Title: Staphylococcus aureus SAOUHSC_01977 UPF0342 protein SAOUHSC_01977

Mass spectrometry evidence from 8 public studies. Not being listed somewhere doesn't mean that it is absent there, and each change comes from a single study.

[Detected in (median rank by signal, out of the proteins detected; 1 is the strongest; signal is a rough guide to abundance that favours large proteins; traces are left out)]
- cultured cells: rank 120 of 1500 (8 studies, middle half 62 to 170)

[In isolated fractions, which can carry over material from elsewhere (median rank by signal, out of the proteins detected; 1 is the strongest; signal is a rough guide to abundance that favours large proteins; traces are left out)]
- cultured cells, cell surface: rank 19 of 750 (1 study)

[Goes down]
- A549 cell infection environment vs TSB medium [ciprofloxacin-resistant Staphylococcus aureus (strain NCTC 8325 background)]: 1.8-fold (n=3)